diphosphoinositol-polyphosphate diphosphatase (NUDT4), Sus scrofa [A0A287A8H7]

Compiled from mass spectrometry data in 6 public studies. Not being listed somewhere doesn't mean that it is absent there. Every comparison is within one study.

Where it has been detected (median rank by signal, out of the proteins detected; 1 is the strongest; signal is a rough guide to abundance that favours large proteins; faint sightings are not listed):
- caudate nucleus [no. 2200 of 5100 (1 study)]
- jejunum [no. 2100 of 3500 (1 study)]
- endometrium [no. 2700 of 5100 (1 study)]
- cerebral cortex [no. 2800 of 4600 (1 study)]
- pancreas [no. 3700 of 6500 (2 studies, 3200 to 4100)]
- pancreatic ductal organoids [no. 4900 of 8300 (1 study)]